RPN2, Dolichyl-diphosphooligosaccharide--protein glycosyltransferase subunit 2 in Felis catus

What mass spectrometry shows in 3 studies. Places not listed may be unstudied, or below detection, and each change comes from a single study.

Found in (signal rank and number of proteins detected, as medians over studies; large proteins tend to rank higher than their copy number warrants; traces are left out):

- renal medulla  rank 340 of 2400 (1 study)
- renal cortex  rank 460 of 2600 (1 study)
- oocytes  rank 500 of 3200 (1 study)
- connective tissue  rank 710 of 1800 (1 study)
- skeletal muscle  rank 1400 of 2100 (1 study)